Proteins in roots of pea genotype k-3358 co-inoculated with rhizobia and arbuscular mycorrhizal fungi

Pea (Pisum sativum) plants of the low-responsive genotype k-3358 were grown for four weeks in non-sterile soil. They were inoculated with the nitrogen-fixing bacterium Rhizobium leguminosarum bv. viciae and a mixture of arbuscular mycorrhizal fungi (Rhizophagus irregularis and Glomus sp.). Rhizobia form nitrogen-fixing root nodules, while mycorrhizal fungi colonize root cortex cells and supply phosphate and water.

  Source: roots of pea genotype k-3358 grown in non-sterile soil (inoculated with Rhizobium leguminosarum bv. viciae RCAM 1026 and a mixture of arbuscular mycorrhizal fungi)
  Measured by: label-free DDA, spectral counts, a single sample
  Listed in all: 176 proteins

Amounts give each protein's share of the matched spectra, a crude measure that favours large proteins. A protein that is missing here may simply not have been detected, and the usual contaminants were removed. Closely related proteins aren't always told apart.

Sus1 (Sucrose synthase): 4.4%; KIW84_045821 (Lipoxygenase): 1.9%; KIW84_032937 (5-methyltetrahydropteroyltriglutamate--homocysteine S-methyltransferase): 1.6%; GAPC1 (Glyceraldehyde-3-phosphate dehydrogenase, cytosolic): 1.6%; KIW84_045830 (Lipoxygenase): 1.4%; KIW84_053535 (Glutamine synthetase): 1.3%; KIW84_015779 (Actin): 1.2%; KIW84_021950 (Fructose-bisphosphate aldolase): 1.2%; O80405 (Leghemoglobin Lb120-1): 1.2%; KIW84_052612 (Protein disulfide-isomerase): 1.1%; KIW84_075768 (Histone H2B): 1.1%; KIW84_072770 (NAD(P)H dehydrogenase (quinone)): 1.1%; APX1 (L-ascorbate peroxidase, cytosolic): 1%; KIW84_074055 (Peptidyl-prolyl cis-trans isomerase): 1%; KIW84_014095 (GH18 domain-containing protein): 0.97%; ATPA (ATP synthase subunit alpha, mitochondrial): 0.97%; KIW84_065960 (ATP synthase subunit beta): 0.97%; Q06931 (ABA-responsive protein ABR17): 0.97%; KIW84_031434 (phosphopyruvate hydratase): 0.91%; KIW84_044650 (Bet v I/Major latex protein domain-containing protein): 0.91%; KIW84_056669 (phosphoenolpyruvate carboxylase): 0.91%; KIW84_065008 (Elongation factor 1-alpha): 0.84%; KIW84_054678 (Histidine kinase/HSP90-like ATPase domain-containing protein): 0.84%.
KIW84_031828 (Mediator of RNA polymerase II transcription subunit 37c): 0.78%; KIW84_052966 (Adenosylhomocysteinase): 0.78%; KIW84_044884 (Annexin): 0.78%; KIW84_063608 (Malate dehydrogenase): 0.78%; KIW84_014619 (Peroxidase): 0.71%; KIW84_076434 (transketolase): 0.71%; KIW84_010284 (Phosphoglycerate kinase): 0.71%; P68427 (Histone H3.2): 0.65%; KIW84_070671 (Luminal-binding protein 4): 0.65%; KIW84_013648 (RNA helicase): 0.65%; Q9XG89 (14-3-3 domain-containing protein): 0.65%; KIW84_044187 (Malate dehydrogenase): 0.65%; KIW84_042540 (Peroxidase): 0.58%; KIW84_021437 (Glutathione S-transferase): 0.58%; GS3A (Glutamine synthetase root isozyme A): 0.58%; KIW84_076861 (V-type proton ATPase catalytic subunit A): 0.58%; O48668 (Leghemoglobin Lb5-10): 0.58%; TUBB1 (Tubulin beta-1 chain): 0.52%; GER1 (Rhicadhesin receptor): 0.52%; KIW84_064624 (Chaperonin CPN60-2, mitochondrial): 0.52%; KIW84_071837 (Tubulin alpha chain): 0.52%; KIW84_057850 (Triose-phosphate isomerase): 0.52%; KIW84_044611 (Bet v I/Major latex protein domain-containing protein): 0.52%.
Lox1:Ps:1 (Lipoxygenase): 0.52%; KIW84_035858 (6-phosphogluconate dehydrogenase, decarboxylating): 0.52%; KIW84_024347 (Lipoxygenase): 0.45%; KIW84_061735 (Succinate--CoA ligase): 0.45%; KIW84_020078 (NADP-dependent oxidoreductase domain-containing protein): 0.45%; KIW84_014625 (Peroxidase): 0.45%; KIW84_036279 (Transaldolase): 0.45%; SAMS-2 (S-adenosylmethionine synthase): 0.45%; KIW84_040484 (Plasma membrane ATPase): 0.45%; KIW84_021451 (Isocitrate dehydrogenase): 0.45%; KIW84_043710 (aldehyde dehydrogenase (NAD(+))): 0.39%; KIW84_055775 (ADP/ATP translocase): 0.39%; NDPK1 (Nucleoside diphosphate kinase 1): 0.39%; KIW84_031801 (Ras- protein RABE1a): 0.39%; KIW84_014612 (Peroxidase): 0.39%; KIW84_044616 (Bet v I/Major latex protein domain-containing protein): 0.39%; KIW84_034786 (Pectinesterase): 0.39%; KIW84_030845 (Leghemoglobin-1): 0.39%; KIW84_030339 (Palmitoyltransferase akr1): 0.39%; KIW84_051690 (14-3-3 domain-containing protein): 0.39%; PIP2-2 (Aquaporin PIP2-7): 0.39%; KIW84_066255 (Vacuolar proton pump subunit B): 0.39%; O48665 (Leghemoglobin Lb120-29): 0.39%.
KIW84_074274 (RRM domain-containing protein): 0.39%; KIW84_074150 (NADP-dependent oxidoreductase domain-containing protein): 0.39%; KIW84_024571 (Peroxidase): 0.39%; KIW84_065976 (Fructose-bisphosphate aldolase): 0.39%; KIW84_034799 (Pectinesterase): 0.39%; IFR (Isoflavone reductase): 0.39%; KIW84_061963 (Adenosine kinase): 0.39%; KIW84_034697 (mitochondrial processing peptidase): 0.39%; KIW84_010205 (Nitrile-specifier protein 5): 0.32%; KIW84_074328 (NAD(P)H dehydrogenase (quinone)): 0.32%; P52914 (Nucleoside-triphosphatase): 0.32%; KIW84_063536 (FAD-binding PCMH-type domain-containing protein): 0.32%; KIW84_070820 (monodehydroascorbate reductase (NADH)): 0.32%; KIW84_074695 (Patellin-3): 0.32%; KIW84_014353 (Disease resistance response protein Pi49): 0.32%; KIW84_034237 (CCT-beta): 0.32%; KIW84_057973 (fructokinase): 0.32%; KIW84_050993 (GTP-binding nuclear protein): 0.32%; KIW84_020321 (dihydrolipoyllysine-residue succinyltransferase): 0.32%; P62788 (Histone H4): 0.32%; KIW84_046331 (Phytocyanin domain-containing protein): 0.32%; KIW84_040009 (Elongation factor 1-gamma): 0.32%; KIW84_043797 (Pyruvate dehydrogenase E1 component subunit alpha): 0.32%.
KIW84_055426 (glutathione transferase): 0.32%; KIW84_011824 (Uncharacterized protein): 0.32%; KIW84_041609 (Eukaryotic translation initiation factor 5A): 0.32%; PU1 (Polyubiquitin): 0.32%; KIW84_061976 (Cell division control protein 48 E): 0.32%; KIW84_033850 (2,3-bisphosphoglycerate-independent phosphoglycerate mutase): 0.32%; Q41011 (Elongation factor 1-alpha): 0.26%; KIW84_064704 (Histone H2B): 0.26%; PIP20-2 (Kunitz-type trypsin inhibitor-like 2 protein): 0.26%; KIW84_042585 (Uncharacterized protein): 0.26%; dhn-cog (Dehydrin-cognate): 0.26%; KIW84_010728 (Annexin): 0.26%; KIW84_020638 (Translation elongation factor EF1B beta/delta subunit guanine nucleotide exchange domain-containing protein): 0.26%; KIW84_057374 (Peroxidase): 0.26%; Q03467 (Glucan endo-1,3-beta-glucosidase): 0.26%; KIW84_035577 (Heat shock cognate 70 kDa protein 2): 0.26%; KIW84_045978 (Malectin-like domain-containing protein): 0.26%; KIW84_043071 (Proteasome subunit alpha type): 0.26%; KIW84_070826 (40S ribosomal protein S10-3): 0.26%; KIW84_014233 (Plasma membrane-associated cation-binding protein 1): 0.26%; KIW84_051820 (Translin-1): 0.26%; pip2-1 (Aquaporin PIP2-7): 0.26%; KIW84_025396 (V-type proton ATPase subunit E1): 0.26%.
KIW84_030843 (Leghemoglobin-1): 0.26%; KIW84_063214 (Methylenetetrahydrofolate reductase): 0.26%; KIW84_070386 (Aldehyde dehydrogenase 1): 0.26%; KIW84_052968 (Serine hydroxymethyltransferase): 0.26%; NLEC1 (Nodule lectin): 0.26%; KIW84_075354 (Peroxidase): 0.26%; POR1 (Outer plastidial membrane protein porin): 0.26%; KIW84_066406 (Chalcone-flavonone isomerase family protein): 0.26%; KIW84_056181 (Protein component of the small (40S) ribosomal subunit): 0.26%; AS2 (Asparagine synthetase, root [glutamine-hydrolyzing]): 0.26%; KIW84_015908 (Elongation factor 1-gamma): 0.26%; AS1 (Asparagine synthetase, nodule [glutamine-hydrolyzing]): 0.26%; KIW84_057354 (Aconitate hydratase): 0.26%; KIW84_071912 (Adenosylhomocysteinase): 0.26%; KIW84_014330 (Proteinase B): 0.26%; KIW84_041942 (RNA-binding protein cp31b): 0.19%; KIW84_061941 (V-type proton ATPase subunit G): 0.19%; KIW84_041225 (H(+)-exporting diphosphatase): 0.19%; KIW84_076415 (Pectinesterase): 0.19%; Q40977 (Monodehydroascorbate reductase): 0.19%; KIW84_040262 (Cytosol aminopeptidase domain-containing protein): 0.19%; KIW84_024425 (Aconitate hydratase): 0.19%; KIW84_044880 (Annexin): 0.19%.
KIW84_040884 (dihydrolipoyl dehydrogenase): 0.19%; KIW84_073756 (26S proteasome non-ATPase regulatory subunit 2 homolog): 0.19%; KIW84_042023 (argininosuccinate synthase): 0.19%; KIW84_015518 (Enoyl reductase (ER) domain-containing protein): 0.19%; KIW84_031092 (Ribosomal protein S5): 0.19%; KIW84_070796 (Reticulon-like protein): 0.19%; KIW84_073807 (Prohibitin): 0.19%; KIW84_011252 (Caffeoyl-CoA O-methyltransferase): 0.19%; KIW84_041659 (malate dehydrogenase): 0.19%; HSP1 (Heat shock 70 kDa protein, mitochondrial): 0.19%; KIW84_051503 (Isocitrate dehydrogenase): 0.19%; KIW84_052879 (60S ribosomal protein L17B): 0.19%; KIW84_073946 (Uncharacterized protein): 0.19%; KIW84_051073 (Uncharacterized protein): 0.19%; KIW84_033999 (Peroxidase): 0.19%; KIW84_053045 (NADP-dependent oxidoreductase domain-containing protein): 0.19%; KIW84_050911 (60S acidic ribosomal protein P0): 0.19%; KIW84_063434 (40S ribosomal protein S3-3): 0.19%; KIW84_011940 (Mitochondrial porin): 0.19%; KIW84_052090 (60S ribosomal protein L6): 0.19%; KIW84_035897 (Pyruvate dehydrogenase E1 component subunit beta): 0.19%; KIW84_012655 (Ribosomal 40S subunit protein S18A): 0.19%; KIW84_015806 (TATA-binding protein): 0.19%.
KIW84_035600 (2-oxoglutarate dehydrogenase, mitochondrial): 0.19%; KIW84_030721 (Aspartic proteinase): 0.19%; KIW84_014886 (Lactoylglutathione lyase): 0.19%; KIW84_052836 (Glyceraldehyde-3-phosphate dehydrogenase): 0.19%; KIW84_061329 (Pre-tRNA nuclear export protein): 0.19%; KIW84_065864 (arginase): 0.19%; KIW84_074759 (40S ribosomal protein S20-2): 0.19%; KIW84_033144 (V-type proton ATPase subunit C): 0.19%; HSP70 (Stromal 70 kDa heat shock-related protein, chloroplastic): 0.19%; KIW84_052530 (Basic blue protein): 0.19%; THI1 (Thiamine thiazole synthase, chloroplastic): 0.19%; KIW84_014433 (ATP citrate synthase): 0.19%; KIW84_046431 (Cysteine synthase): 0.19%; KIW84_061902 (60S ribosomal protein L4): 0.19%; KIW84_043148 (Isocitrate dehydrogenase (NAD(+)) idh1): 0.19%.

Sucrose synthase is the most abundant protein, consistent with its role in supplying carbon to nodules. Leghemoglobin Lb120-1, glutamine synthetase and nodule asparagine synthetase reflect nitrogen-fixing nodules in the root system. Several peroxidases and a glutathione S-transferase also appear in the upper ranks.